# A0A3B6KP84 Cytochrome b-c1 complex subunit 7, Triticum aestivum

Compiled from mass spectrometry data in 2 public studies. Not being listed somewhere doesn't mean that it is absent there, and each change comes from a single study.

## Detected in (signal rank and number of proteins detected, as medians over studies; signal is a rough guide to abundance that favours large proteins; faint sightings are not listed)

* leaf  #170 of 4100 (1 study)
* root  #520 of 6100 (1 study)

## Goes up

* drought (20% PEG-6000, 8 days) vs control, in leaves of hydroponically grown wheat seedlings (cultivar Leningradskaya 6): 1.6-fold (n=3)